Bos taurus GNL3 (G protein nucleolar 3)

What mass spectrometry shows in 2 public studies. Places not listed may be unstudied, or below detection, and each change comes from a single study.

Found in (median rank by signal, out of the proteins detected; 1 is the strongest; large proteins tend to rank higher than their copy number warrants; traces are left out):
- MDBK cells (Bos taurus with Caprine alphaherpesvirus 1)  no. 840 of 3100 (1 study)
- MDBK cells  no. 920 of 3100 (1 study)
- blastocyst  no. 1100 of 2000 (1 study)